## LOC107914251, Monothiol glutaredoxin-S15, mitochondrial, Gossypium hirsutum

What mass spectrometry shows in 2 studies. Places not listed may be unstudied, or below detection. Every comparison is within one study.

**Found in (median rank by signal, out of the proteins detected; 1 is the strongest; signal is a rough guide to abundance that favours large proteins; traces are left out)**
- pollen, tetrad stage — #690 of 4400 (1 study)
- mature pollen — #860 of 4400 (1 study)
- anther — #920 of 3100 (1 study)
- pollen, binucleate microspore stage — #1200 of 4500 (1 study)
- pollen — #520 of 810 (1 study)
- leaf — #1000 of 3000 (1 study)
- pollen, uninucleate microspore stage — #1600 of 4400 (1 study)